## ent1 Epsin-1 in Schizosaccharomyces pombe

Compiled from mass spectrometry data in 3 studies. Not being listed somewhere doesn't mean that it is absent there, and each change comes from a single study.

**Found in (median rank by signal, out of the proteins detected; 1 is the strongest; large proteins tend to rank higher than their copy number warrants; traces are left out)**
* cultured cells	rank 1100 of 3000 (2 studies, 1100 to 1200)

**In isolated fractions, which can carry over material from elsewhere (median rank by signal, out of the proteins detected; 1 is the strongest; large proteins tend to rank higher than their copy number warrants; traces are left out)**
* cultured cells, culture medium	rank 510 of 2800 (1 study)

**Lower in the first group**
* culture medium of Schizosaccharomyces pombe cells grown in defined synthetic medium for 12 h | phosphate starvation for 12 h vs phosphate-replete medium | 2.2x (n=3)